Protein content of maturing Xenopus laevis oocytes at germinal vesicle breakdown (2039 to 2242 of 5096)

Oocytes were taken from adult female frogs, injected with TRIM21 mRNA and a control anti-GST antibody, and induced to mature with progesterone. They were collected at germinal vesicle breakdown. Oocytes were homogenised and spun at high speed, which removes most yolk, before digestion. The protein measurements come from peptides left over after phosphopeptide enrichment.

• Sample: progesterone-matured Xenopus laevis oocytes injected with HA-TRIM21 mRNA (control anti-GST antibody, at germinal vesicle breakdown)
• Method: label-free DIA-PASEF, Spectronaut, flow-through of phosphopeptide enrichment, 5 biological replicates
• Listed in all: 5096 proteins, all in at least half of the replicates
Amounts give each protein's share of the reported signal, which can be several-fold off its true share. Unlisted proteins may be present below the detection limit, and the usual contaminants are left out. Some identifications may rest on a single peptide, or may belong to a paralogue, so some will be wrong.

{"rank": 2039, "gene": "LOC108712486", "protein": "Cathepsin E isoform X1", "amount (ppm)": 50, "found in": "5/5"}
{"rank": 2040, "gene": "clic1.L", "protein": "Chloride intracellular channel protein", "amount (ppm)": 50, "found in": "5/5"}
{"rank": 2041, "gene": "mrps11.L", "protein": "Mitochondrial ribosomal protein S11 L homeolog isoform X1", "amount (ppm)": 50, "found in": "5/5"}
{"rank": 2042, "gene": "exosc5.L", "protein": "Exosome complex component RRP46 isoform X2", "amount (ppm)": 50, "found in": "5/5"}
{"rank": 2043, "gene": "lmnb3.L", "protein": "Lamin-B3", "amount (ppm)": 50, "found in": "5/5"}
{"rank": 2044, "gene": "npepps.S", "protein": "Aminopeptidase", "amount (ppm)": 50, "found in": "5/5"}
{"rank": 2045, "gene": "XELAEV_18029035mg", "protein": "Protein ELYS", "amount (ppm)": 50, "found in": "5/5"}
{"rank": 2046, "gene": "sarnp.L", "protein": "SAP domain-containing ribonucleoprotein", "amount (ppm)": 50, "found in": "5/5"}
{"rank": 2047, "gene": "gsta4.S", "protein": "glutathione transferase", "amount (ppm)": 50, "found in": "5/5"}
{"rank": 2048, "gene": "exosc8.S", "protein": "Ribosomal RNA-processing protein 43", "amount (ppm)": 50, "found in": "5/5"}
{"rank": 2049, "gene": "rbm24-b", "protein": "RNA-binding protein 24-B", "amount (ppm)": 50, "found in": "5/5"}
{"rank": 2050, "gene": "XELAEV_18036638mg", "protein": "Caspase-7", "amount (ppm)": 50, "found in": "5/5"}
{"rank": 2051, "gene": "tln2.S", "protein": "Talin 2 S homeolog isoform X2", "amount (ppm)": 50, "found in": "5/5"}
{"rank": 2052, "gene": "ythdf1.L", "protein": "YTH domain-containing family protein", "amount (ppm)": 50, "found in": "5/5"}
{"rank": 2053, "gene": "sf3a1.L", "protein": "Splicing factor 3A subunit 1", "amount (ppm)": 50, "found in": "5/5"}
{"rank": 2054, "gene": "gemin6.L", "protein": "Gem-associated protein 6 isoform X1", "amount (ppm)": 50, "found in": "5/5"}
{"rank": 2055, "gene": "elp6", "protein": "Elongator complex protein 6", "amount (ppm)": 50, "found in": "5/5"}
{"rank": 2056, "gene": "psma4.L", "protein": "Proteasome subunit alpha type", "amount (ppm)": 50, "found in": "5/5"}
{"rank": 2057, "gene": "dhx9", "protein": "ATP-dependent RNA helicase A protein", "amount (ppm)": 50, "found in": "5/5"}
{"rank": 2058, "gene": "cul5.L", "protein": "Cullin-5", "amount (ppm)": 50, "found in": "5/5"}
{"rank": 2059, "gene": "gsr.L", "protein": "Glutathione reductase", "amount (ppm)": 49, "found in": "5/5"}
{"rank": 2060, "gene": "elavl1-a", "protein": "ELAV-like protein 1-A", "amount (ppm)": 49, "found in": "5/5"}
{"rank": 2061, "gene": "twf2-a", "protein": "Twinfilin-2-A", "amount (ppm)": 49, "found in": "5/5"}
{"rank": 2062, "gene": "itpr1.S", "protein": "Inositol 1,4,5-trisphosphate receptor", "amount (ppm)": 49, "found in": "5/5"}
{"rank": 2063, "gene": "LOC108696751", "protein": "Uroplakin-2-like", "amount (ppm)": 49, "found in": "5/5"}
{"rank": 2064, "gene": "pmpcb.L", "protein": "Mitochondrial-processing peptidase subunit beta", "amount (ppm)": 49, "found in": "5/5"}
{"rank": 2065, "gene": "LOC495229", "protein": "Methylglutaconyl-CoA hydratase, mitochondrial isoform X2", "amount (ppm)": 49, "found in": "5/5"}
{"rank": 2066, "gene": "fem1c.S", "protein": "protein fem-1 homolog C-like", "amount (ppm)": 49, "found in": "5/5"}
{"rank": 2067, "gene": "XELAEV_18017834mg", "protein": "Nudix hydrolase domain-containing protein", "amount (ppm)": 49, "found in": "5/5"}
{"rank": 2068, "gene": "cops3.S", "protein": "COP9 signalosome complex subunit 3", "amount (ppm)": 49, "found in": "5/5"}
{"rank": 2069, "gene": "ide.S", "protein": "Insulin-degrading enzyme isoform X1", "amount (ppm)": 49, "found in": "5/5"}
{"rank": 2070, "gene": "csnk2b", "protein": "Casein kinase II subunit beta", "amount (ppm)": 49, "found in": "5/5"}
{"rank": 2071, "gene": "mettl1", "protein": "tRNA (guanine-N(7)-)-methyltransferase", "amount (ppm)": 49, "found in": "5/5"}
{"rank": 2072, "gene": "nars1.S", "protein": "Asparagine--tRNA ligase, cytoplasmic", "amount (ppm)": 49, "found in": "5/5"}
{"rank": 2073, "gene": "ssb-a", "protein": "Lupus La protein homolog A", "amount (ppm)": 49, "found in": "5/5"}
{"rank": 2074, "gene": "thap4.S", "protein": "Peroxynitrite isomerase THAP4 isoform X2", "amount (ppm)": 49, "found in": "5/5"}
{"rank": 2075, "gene": "XELAEV_18039725mg", "protein": "tRNA (adenine(58)-N(1))-methyltransferase catalytic subunit TRMT61A", "amount (ppm)": 49, "found in": "5/5"}
{"rank": 2076, "gene": "ndufaf7", "protein": "Protein arginine methyltransferase NDUFAF7, mitochondrial", "amount (ppm)": 49, "found in": "5/5"}
{"rank": 2077, "gene": "LOC100036778", "protein": "T-complex protein 1 subunit epsilon", "amount (ppm)": 49, "found in": "5/5"}
{"rank": 2078, "gene": "pcm1", "protein": "Pericentriolar material 1 protein", "amount (ppm)": 49, "found in": "5/5"}
{"rank": 2079, "gene": "nup133.L", "protein": "Nuclear pore complex protein Nup133", "amount (ppm)": 49, "found in": "5/5"}
{"rank": 2080, "gene": "LOC494679", "protein": "Short/branched chain specific acyl-CoA dehydrogenase, mitochondrial", "amount (ppm)": 48, "found in": "5/5"}
{"rank": 2081, "gene": "eif4e", "protein": "Eukaryotic translation initiation factor 4E", "amount (ppm)": 48, "found in": "5/5"}
{"rank": 2082, "gene": "XELAEV_18023335mg", "protein": "Glomulin", "amount (ppm)": 48, "found in": "5/5"}
{"rank": 2083, "gene": "paaf1.S", "protein": "Gene 16 protein", "amount (ppm)": 48, "found in": "4/5"}
{"rank": 2084, "gene": "mpi.S", "protein": "Mannose-6-phosphate isomerase", "amount (ppm)": 48, "found in": "5/5"}
{"rank": 2085, "gene": "coq3.L", "protein": "Ubiquinone biosynthesis O-methyltransferase, mitochondrial", "amount (ppm)": 48, "found in": "5/5"}
{"rank": 2086, "gene": "upf1.L", "protein": "Regulator of nonsense transcripts 1", "amount (ppm)": 48, "found in": "5/5"}
{"rank": 2087, "gene": "ppp3cb.L", "protein": "Serine/threonine-protein phosphatase", "amount (ppm)": 48, "found in": "5/5"}
{"rank": 2088, "gene": "lmo7.L", "protein": "LIM domain 7 protein L homeolog isoform X18", "amount (ppm)": 48, "found in": "5/5"}
{"rank": 2089, "gene": "LOC494771", "protein": "LOC494771 protein", "amount (ppm)": 48, "found in": "5/5"}
{"rank": 2090, "gene": "nup50.L", "protein": "Nuclear pore complex protein Nup50", "amount (ppm)": 48, "found in": "5/5"}
{"rank": 2091, "gene": "baz2b.S", "protein": "Bromodomain adjacent to zinc finger domain protein 2B isoform X6", "amount (ppm)": 48, "found in": "5/5"}
{"rank": 2092, "gene": "rbmx", "protein": "RNA-binding motif protein, X chromosome", "amount (ppm)": 48, "found in": "5/5"}
{"rank": 2093, "gene": "isy1.L", "protein": "ISY1 splicing factor homolog L homeolog", "amount (ppm)": 48, "found in": "5/5"}
{"rank": 2094, "gene": "XELAEV_18046580mg", "protein": "Beta-catenin-like protein 1 N-terminal domain-containing protein", "amount (ppm)": 48, "found in": "5/5"}
{"rank": 2095, "gene": "LOC108699781", "protein": "Echinoderm microtubule-associated protein-like 1 isoform X1", "amount (ppm)": 48, "found in": "5/5"}
{"rank": 2096, "gene": "XELAEV_18024820mg", "protein": "GIY-YIG domain-containing protein", "amount (ppm)": 48, "found in": "5/5"}
{"rank": 2097, "gene": "sart3.L", "protein": "Squamous cell carcinoma antigen recognized by T-cells 3", "amount (ppm)": 48, "found in": "5/5"}
{"rank": 2098, "gene": "LOC108703581", "protein": "Elongator complex protein 5", "amount (ppm)": 48, "found in": "5/5"}
{"rank": 2099, "gene": "septin6.S", "protein": "Septin", "amount (ppm)": 48, "found in": "5/5"}
{"rank": 2100, "gene": "rbm8a-a", "protein": "RNA-binding protein 8A-A", "amount (ppm)": 48, "found in": "5/5"}
{"rank": 2101, "gene": "pdcd10", "protein": "Programmed cell death protein 10", "amount (ppm)": 48, "found in": "5/5"}
{"rank": 2102, "gene": "kifbp.S", "protein": "KIF-binding protein", "amount (ppm)": 48, "found in": "5/5"}
{"rank": 2103, "gene": "hspbp1.L", "protein": "HSPA (Heat shock 70kDa) binding protein, cytoplasmic cochaperone 1 L homeolog", "amount (ppm)": 48, "found in": "5/5"}
{"rank": 2104, "gene": "XELAEV_18028487mg", "protein": "UTP--glucose-1-phosphate uridylyltransferase", "amount (ppm)": 48, "found in": "5/5"}
{"rank": 2105, "gene": "ift25.L", "protein": "F5/8 type C domain-containing protein", "amount (ppm)": 47, "found in": "5/5"}
{"rank": 2106, "gene": "gale.S", "protein": "UDP-glucose 4-epimerase", "amount (ppm)": 47, "found in": "5/5"}
{"rank": 2107, "gene": "XELAEV_18044827mg", "protein": "COP9 signalosome complex subunit 8", "amount (ppm)": 47, "found in": "5/5"}
{"rank": 2108, "gene": "ppp6c.S", "protein": "Serine/threonine-protein phosphatase", "amount (ppm)": 47, "found in": "5/5"}
{"rank": 2109, "gene": "pfkp.S", "protein": "ATP-dependent 6-phosphofructokinase", "amount (ppm)": 47, "found in": "5/5"}
{"rank": 2110, "gene": "rbm12.L", "protein": "RRM domain-containing protein", "amount (ppm)": 47, "found in": "5/5"}
{"rank": 2111, "gene": "hmbs.L", "protein": "hydroxymethylbilane synthase", "amount (ppm)": 47, "found in": "5/5"}
{"rank": 2112, "gene": "LOC108700560", "protein": "Vasodilator-stimulated phosphoprotein isoform X1", "amount (ppm)": 47, "found in": "5/5"}
{"rank": 2113, "gene": "elp2.S", "protein": "Elongator complex protein 2", "amount (ppm)": 47, "found in": "5/5"}
{"rank": 2114, "gene": "stard15.S", "protein": "START domain-containing protein 10", "amount (ppm)": 47, "found in": "5/5"}
{"rank": 2115, "gene": "hnrnpc.S", "protein": "Heterogeneous Nuclear ribonucleoprotein C (C1/C2) S homeolog isoform X2", "amount (ppm)": 47, "found in": "5/5"}
{"rank": 2116, "gene": "zp4", "protein": "Zona pellucida sperm-binding protein 4", "amount (ppm)": 47, "found in": "5/5"}
{"rank": 2117, "gene": "ccdc43.L", "protein": "Coiled-coil domain-containing protein 43", "amount (ppm)": 47, "found in": "5/5"}
{"rank": 2118, "gene": "LOC407840", "protein": "Oviduct protein p20", "amount (ppm)": 47, "found in": "5/5"}
{"rank": 2119, "gene": "myo5a.S", "protein": "Unconventional myosin-Va isoform X4", "amount (ppm)": 47, "found in": "5/5"}
{"rank": 2120, "gene": "bola1.L", "protein": "BolA-like protein 1 isoform X1", "amount (ppm)": 47, "found in": "5/5"}
{"rank": 2121, "gene": "XELAEV_18006024mg", "protein": "E3 ubiquitin-protein ligase UHRF", "amount (ppm)": 47, "found in": "5/5"}
{"rank": 2122, "gene": "cbr1.1.L", "protein": "carbonyl reductase (NADPH)", "amount (ppm)": 47, "found in": "5/5"}
{"rank": 2123, "gene": "ufc1.L", "protein": "Ubiquitin-fold modifier-conjugating enzyme 1", "amount (ppm)": 47, "found in": "5/5"}
{"rank": 2124, "gene": "nt5dc1.L", "protein": "5'-nucleotidase domain containing 1", "amount (ppm)": 47, "found in": "5/5"}
{"rank": 2125, "gene": "XELAEV_18029133mg", "protein": "Translin-associated protein X", "amount (ppm)": 47, "found in": "5/5"}
{"rank": 2126, "gene": "XELAEV_18006220mg", "protein": "P/Homo B domain-containing protein", "amount (ppm)": 47, "found in": "5/5"}
{"rank": 2127, "gene": "dph6.L", "protein": "Diphthine--ammonia ligase", "amount (ppm)": 47, "found in": "5/5"}
{"rank": 2128, "gene": "exosc2.S", "protein": "Exosome component 2 S homeolog isoform X1", "amount (ppm)": 47, "found in": "5/5"}
{"rank": 2129, "gene": "XB5882685.L", "protein": "Cell division cycle-associated protein 7 isoform X1", "amount (ppm)": 47, "found in": "5/5"}
{"rank": 2130, "gene": "vac14", "protein": "Protein VAC14 homolog", "amount (ppm)": 47, "found in": "5/5"}
{"rank": 2131, "gene": "p2rx4.L", "protein": "P2X purinoceptor", "amount (ppm)": 47, "found in": "5/5"}
{"rank": 2132, "gene": "sumf2.L", "protein": "Inactive C-alpha-formylglycine-generating enzyme 2", "amount (ppm)": 47, "found in": "5/5"}
{"rank": 2133, "gene": "hprt1.S", "protein": "Hypoxanthine phosphoribosyltransferase", "amount (ppm)": 47, "found in": "5/5"}
{"rank": 2134, "gene": "hdac1-a", "protein": "Probable histone deacetylase 1-A", "amount (ppm)": 47, "found in": "5/5"}
{"rank": 2135, "gene": "cops5", "protein": "COP9 signalosome complex subunit 5", "amount (ppm)": 47, "found in": "5/5"}
{"rank": 2136, "gene": "XELAEV_18015861mg", "protein": "EF-hand domain-containing protein", "amount (ppm)": 47, "found in": "5/5"}
{"rank": 2137, "gene": "vrk1.L", "protein": "non-specific serine/threonine protein kinase", "amount (ppm)": 47, "found in": "5/5"}
{"rank": 2138, "gene": "MGC114623", "protein": "MGC114623 protein", "amount (ppm)": 47, "found in": "5/5"}
{"rank": 2139, "gene": "eif3a.L", "protein": "Eukaryotic translation initiation factor 3 subunit A", "amount (ppm)": 47, "found in": "5/5"}
{"rank": 2140, "gene": "XELAEV_18034311mg", "protein": "Alpha-2-macroglobulin-like protein 1", "amount (ppm)": 47, "found in": "5/5"}
{"rank": 2141, "gene": "nadk2.S", "protein": "NAD kinase 2, mitochondrial", "amount (ppm)": 46, "found in": "5/5"}
{"rank": 2142, "gene": "eef1akmt2.S", "protein": "EEF1A lysine methyltransferase 2", "amount (ppm)": 46, "found in": "5/5"}
{"rank": 2143, "gene": "babam1", "protein": "BRISC and BRCA1-A complex member 1", "amount (ppm)": 46, "found in": "5/5"}
{"rank": 2144, "gene": "ppp2cal.S", "protein": "Serine/threonine-protein phosphatase", "amount (ppm)": 46, "found in": "5/5"}
{"rank": 2145, "gene": "XELAEV_18026885mg", "protein": "Geranylgeranyl pyrophosphate synthase", "amount (ppm)": 46, "found in": "5/5"}
{"rank": 2146, "gene": "dars2.L", "protein": "Aspartate--tRNA ligase, mitochondrial", "amount (ppm)": 46, "found in": "5/5"}
{"rank": 2147, "gene": "dapl1.L", "protein": "Death-associated protein-like 1.L", "amount (ppm)": 46, "found in": "5/5"}
{"rank": 2148, "gene": "cdk5", "protein": "Cyclin-dependent-like kinase 5", "amount (ppm)": 46, "found in": "5/5"}
{"rank": 2149, "gene": "ncapg", "protein": "Condensin complex subunit 3", "amount (ppm)": 46, "found in": "5/5"}
{"rank": 2150, "gene": "jpt1.S", "protein": "Jupiter microtubule associated homolog 1 isoform X1", "amount (ppm)": 46, "found in": "5/5"}
{"rank": 2151, "gene": "sugt1.L", "protein": "MGC79143 protein", "amount (ppm)": 46, "found in": "5/5"}
{"rank": 2152, "gene": "gcn1.S", "protein": "EIF-2-alpha kinase activator GCN1-like", "amount (ppm)": 46, "found in": "5/5"}
{"rank": 2153, "gene": "PAN2", "protein": "PAN2-PAN3 deadenylation complex catalytic subunit PAN2", "amount (ppm)": 46, "found in": "5/5"}
{"rank": 2154, "gene": "LOC398455", "protein": "LOC398455 protein", "amount (ppm)": 46, "found in": "5/5"}
{"rank": 2155, "gene": "orc4", "protein": "Origin recognition complex subunit 4", "amount (ppm)": 46, "found in": "5/5"}
{"rank": 2156, "gene": "pdap1.L", "protein": "MGC83384 protein", "amount (ppm)": 46, "found in": "5/5"}
{"rank": 2157, "gene": "gpm6b.L", "protein": "Glycoprotein M6B L homeolog isoform X2", "amount (ppm)": 46, "found in": "5/5"}
{"rank": 2158, "gene": "cbwd2.L", "protein": "COBW domain containing 1, gene 2 L homeolog isoform X1", "amount (ppm)": 46, "found in": "5/5"}
{"rank": 2159, "gene": "rfc5.S", "protein": "MGC80325 protein", "amount (ppm)": 46, "found in": "5/5"}
{"rank": 2160, "gene": "septin2.L", "protein": "Septin-2A isoform X3", "amount (ppm)": 46, "found in": "5/5"}
{"rank": 2161, "gene": "g3bp2.L", "protein": "G3BP stress granule assembly factor 2 L homeolog isoform X1", "amount (ppm)": 46, "found in": "5/5"}
{"rank": 2162, "gene": "psmb7.L", "protein": "Proteasome subunit beta", "amount (ppm)": 46, "found in": "5/5"}
{"rank": 2163, "gene": "pus7.L", "protein": "Pseudouridine synthase 7 L homeolog isoform X3", "amount (ppm)": 46, "found in": "5/5"}
{"rank": 2164, "gene": "c9_10h2orf76.L", "protein": "UPF0538 protein C2orf76 homolog", "amount (ppm)": 46, "found in": "5/5"}
{"rank": 2165, "gene": "yod1", "protein": "Ubiquitin thioesterase OTU1", "amount (ppm)": 46, "found in": "5/5"}
{"rank": 2166, "gene": "dna2", "protein": "DNA replication ATP-dependent helicase/nuclease DNA2", "amount (ppm)": 46, "found in": "5/5"}
{"rank": 2167, "gene": "XELAEV_18045039mg", "protein": "DnaJ homolog subfamily B member 11", "amount (ppm)": 46, "found in": "5/5"}
{"rank": 2168, "gene": "XELAEV_18028697mg", "protein": "Serine/threonine protein phosphatase 2A regulatory subunit", "amount (ppm)": 46, "found in": "5/5"}
{"rank": 2169, "gene": "wrn.L", "protein": "DNA helicase", "amount (ppm)": 46, "found in": "5/5"}
{"rank": 2170, "gene": "uap1l1.L", "protein": "UDP-N-acetylhexosamine pyrophosphorylase-like protein 1", "amount (ppm)": 46, "found in": "5/5"}
{"rank": 2171, "gene": "wnk1.L", "protein": "non-specific serine/threonine protein kinase", "amount (ppm)": 46, "found in": "5/5"}
{"rank": 2172, "gene": "LOC108719050", "protein": "Uncharacterized protein LOC108719050 isoform X2", "amount (ppm)": 46, "found in": "5/5"}
{"rank": 2173, "gene": "XELAEV_18031302mg", "protein": "Leucine zipper transcription factor-like protein 1", "amount (ppm)": 46, "found in": "5/5"}
{"rank": 2174, "gene": "tbca.S", "protein": "Tubulin-specific chaperone A", "amount (ppm)": 46, "found in": "5/5"}
{"rank": 2175, "gene": "cotl1.S", "protein": "Coactosin-like protein", "amount (ppm)": 46, "found in": "5/5"}
{"rank": 2176, "gene": "XELAEV_18031018mg", "protein": "peptidylprolyl isomerase", "amount (ppm)": 45, "found in": "5/5"}
{"rank": 2177, "gene": "mrps25.S", "protein": "Small ribosomal subunit protein mS25", "amount (ppm)": 45, "found in": "5/5"}
{"rank": 2178, "gene": "enosf1.S", "protein": "L-fuconate dehydratase", "amount (ppm)": 45, "found in": "5/5"}
{"rank": 2179, "gene": "XELAEV_18038124mg", "protein": "Polyglutamine-binding protein 1", "amount (ppm)": 45, "found in": "5/5"}
{"rank": 2180, "gene": "misp3.L", "protein": "Uncharacterized protein misp3.L", "amount (ppm)": 45, "found in": "5/5"}
{"rank": 2181, "gene": "cbx3.L", "protein": "Chromobox 3 L homeolog isoform X1", "amount (ppm)": 45, "found in": "5/5"}
{"rank": 2182, "gene": "XELAEV_18000138mg", "protein": "UBA domain-containing protein", "amount (ppm)": 45, "found in": "5/5"}
{"rank": 2183, "gene": "hnrnph1.S", "protein": "Heterogeneous nuclear ribonucleoprotein H1 S homeolog isoform X1", "amount (ppm)": 45, "found in": "5/5"}
{"rank": 2184, "gene": "gpt.S", "protein": "alanine transaminase", "amount (ppm)": 45, "found in": "5/5"}
{"rank": 2185, "gene": "mapk12.L", "protein": "Mitogen-activated protein kinase 12", "amount (ppm)": 45, "found in": "5/5"}
{"rank": 2186, "gene": "tardbp.L", "protein": "TAR DNA-binding protein 43", "amount (ppm)": 45, "found in": "5/5"}
{"rank": 2187, "gene": "vps13d.L", "protein": "Vacuolar protein sorting-associated protein 13D isoform X2", "amount (ppm)": 45, "found in": "5/5"}
{"rank": 2188, "gene": "sumo2-b/sumo2-a", "protein": "Small ubiquitin-related modifier 2-B", "amount (ppm)": 45, "found in": "5/5"}
{"rank": 2189, "gene": "rad50.L", "protein": "DNA repair protein RAD50.L", "amount (ppm)": 45, "found in": "5/5"}
{"rank": 2190, "gene": "XELAEV_18031990mg", "protein": "DNA-dependent protein kinase catalytic subunit", "amount (ppm)": 45, "found in": "5/5"}
{"rank": 2191, "gene": "cuta", "protein": "Protein CutA homolog", "amount (ppm)": 45, "found in": "5/5"}
{"rank": 2192, "gene": "ddt-b", "protein": "D-dopachrome decarboxylase-B", "amount (ppm)": 45, "found in": "5/5"}
{"rank": 2193, "gene": "vps37b.L", "protein": "VPS37 C-terminal domain-containing protein", "amount (ppm)": 45, "found in": "5/5"}
{"rank": 2194, "gene": "XELAEV_18013645mg", "protein": "LIM zinc-binding domain-containing protein", "amount (ppm)": 45, "found in": "5/5"}
{"rank": 2195, "gene": "bola3.S", "protein": "BolA-like protein 3", "amount (ppm)": 45, "found in": "5/5"}
{"rank": 2196, "gene": "gnpat.S", "protein": "Dihydroxyacetone phosphate acyltransferase", "amount (ppm)": 45, "found in": "5/5"}
{"rank": 2197, "gene": "dnaja1.L", "protein": "DnaJ homolog subfamily A member 1", "amount (ppm)": 45, "found in": "5/5"}
{"rank": 2198, "gene": "ttll12.L", "protein": "Tubulin--tyrosine ligase-like protein 12 isoform X1", "amount (ppm)": 45, "found in": "5/5"}
{"rank": 2199, "gene": "eif4g2.S", "protein": "Eukaryotic translation initiation factor 4 gamma 2", "amount (ppm)": 45, "found in": "5/5"}
{"rank": 2200, "gene": "pggt1b.L", "protein": "Geranylgeranyl transferase type-1 subunit beta", "amount (ppm)": 45, "found in": "5/5"}
{"rank": 2201, "gene": "sncg.S", "protein": "Gamma-synuclein", "amount (ppm)": 45, "found in": "5/5"}
{"rank": 2202, "gene": "cox6b1.S", "protein": "Cytochrome c oxidase subunit", "amount (ppm)": 45, "found in": "5/5"}
{"rank": 2203, "gene": "gtdc1", "protein": "tRNA-queuosine alpha-mannosyltransferase", "amount (ppm)": 45, "found in": "5/5"}
{"rank": 2204, "gene": "pithd1", "protein": "PITH domain-containing protein 1", "amount (ppm)": 45, "found in": "5/5"}
{"rank": 2205, "gene": "ppp2r5e.S", "protein": "Protein phosphatase 2 regulatory subunit B', epsilon isoform X1", "amount (ppm)": 44, "found in": "5/5"}
{"rank": 2206, "gene": "rpap3", "protein": "RNA polymerase II-associated protein 3", "amount (ppm)": 44, "found in": "5/5"}
{"rank": 2207, "gene": "ppp6r1.S", "protein": "Serine/threonine-protein phosphatase 6 regulatory subunit 1 isoform X2", "amount (ppm)": 44, "found in": "5/5"}
{"rank": 2208, "gene": "XELAEV_18042471mg", "protein": "U6 snRNA-associated Sm-like protein LSm2", "amount (ppm)": 44, "found in": "5/5"}
{"rank": 2209, "gene": "hsph1.L", "protein": "Heat shock protein 105 kDa", "amount (ppm)": 44, "found in": "5/5"}
{"rank": 2210, "gene": "coq5", "protein": "2-methoxy-6-polyprenyl-1,4-benzoquinol methylase, mitochondrial", "amount (ppm)": 44, "found in": "5/5"}
{"rank": 2211, "gene": "XELAEV_18016975mg", "protein": "CS domain-containing protein", "amount (ppm)": 44, "found in": "5/5"}
{"rank": 2212, "gene": "katna1", "protein": "Katanin p60 ATPase-containing subunit A1", "amount (ppm)": 44, "found in": "5/5"}
{"rank": 2213, "gene": "galt.S", "protein": "Galactose-1-phosphate uridylyltransferase", "amount (ppm)": 44, "found in": "5/5"}
{"rank": 2214, "gene": "lgals12.L", "protein": "Galectin", "amount (ppm)": 44, "found in": "5/5"}
{"rank": 2215, "gene": "capns2.S", "protein": "Calpain small subunit 1", "amount (ppm)": 44, "found in": "5/5"}
{"rank": 2216, "gene": "amdhd2.L", "protein": "N-acetylglucosamine-6-phosphate deacetylase", "amount (ppm)": 44, "found in": "5/5"}
{"rank": 2217, "gene": "hgs.L", "protein": "Hepatocyte growth factor-regulated tyrosine kinase substrate", "amount (ppm)": 44, "found in": "5/5"}
{"rank": 2218, "gene": "psmc3-a", "protein": "26S proteasome regulatory subunit 6A-A", "amount (ppm)": 44, "found in": "5/5"}
{"rank": 2219, "gene": "hypk.L", "protein": "Huntingtin-interacting protein K", "amount (ppm)": 44, "found in": "5/5"}
{"rank": 2220, "gene": "actn4.S", "protein": "Alpha-actinin-4", "amount (ppm)": 44, "found in": "5/5"}
{"rank": 2221, "gene": "tatdn1", "protein": "Deoxyribonuclease TATDN1", "amount (ppm)": 44, "found in": "5/5"}
{"rank": 2222, "gene": "acaa2.S", "protein": "3-ketoacyl-CoA thiolase, mitochondrial isoform X2", "amount (ppm)": 44, "found in": "5/5"}
{"rank": 2223, "gene": "eloc.S", "protein": "Elongin-C", "amount (ppm)": 44, "found in": "5/5"}
{"rank": 2224, "gene": "polr3f.L", "protein": "DNA-directed RNA polymerase III subunit RPC6", "amount (ppm)": 44, "found in": "5/5"}
{"rank": 2225, "gene": "mrpl1.L", "protein": "39S ribosomal protein L1, mitochondrial isoform X1", "amount (ppm)": 44, "found in": "5/5"}
{"rank": 2226, "gene": "rnaseh2c.L", "protein": "Ribonuclease H2 subunit C", "amount (ppm)": 44, "found in": "5/5"}
{"rank": 2227, "gene": "tiprl", "protein": "TIP41-like protein", "amount (ppm)": 44, "found in": "5/5"}
{"rank": 2228, "gene": "htra2.S", "protein": "Serine protease HTRA2, mitochondrial", "amount (ppm)": 44, "found in": "5/5"}
{"rank": 2229, "gene": "ercc6l.L", "protein": "DNA excision repair protein ERCC-6-like", "amount (ppm)": 44, "found in": "5/5"}
{"rank": 2230, "gene": "psmd12.L", "protein": "MGC81129 protein", "amount (ppm)": 44, "found in": "5/5"}
{"rank": 2231, "gene": "XELAEV_18044260mg", "protein": "PCI domain-containing protein", "amount (ppm)": 44, "found in": "5/5"}
{"rank": 2232, "gene": "vps35l.S", "protein": "VPS35 endosomal protein-sorting factor-like", "amount (ppm)": 44, "found in": "5/5"}
{"rank": 2233, "gene": "snu13", "protein": "NHP2-like protein 1", "amount (ppm)": 44, "found in": "5/5"}
{"rank": 2234, "gene": "XELAEV_18044791mg", "protein": "Nucleoporin NUP53", "amount (ppm)": 43, "found in": "5/5"}
{"rank": 2235, "gene": "LOC108700788", "protein": "Importin subunit beta-like isoform X1", "amount (ppm)": 43, "found in": "5/5"}
{"rank": 2236, "gene": "XELAEV_18029005mg", "protein": "Ras-related protein Rab", "amount (ppm)": 43, "found in": "5/5"}
{"rank": 2237, "gene": "ppp2cb.L", "protein": "Serine/threonine-protein phosphatase", "amount (ppm)": 43, "found in": "5/5"}
{"rank": 2238, "gene": "LOC121400066", "protein": "Mth938 domain-containing protein-like", "amount (ppm)": 43, "found in": "5/5"}
{"rank": 2239, "gene": "magoh", "protein": "Protein mago nashi homolog", "amount (ppm)": 43, "found in": "5/5"}
{"rank": 2240, "gene": "tstd1.S", "protein": "LOC100049124 protein", "amount (ppm)": 43, "found in": "5/5"}
{"rank": 2241, "gene": "XELAEV_18027219mg", "protein": "Enoyl reductase (ER) domain-containing protein", "amount (ppm)": 43, "found in": "5/5"}
{"rank": 2242, "gene": "ap1g1.L", "protein": "AP-1 complex subunit gamma", "amount (ppm)": 43, "found in": "5/5"}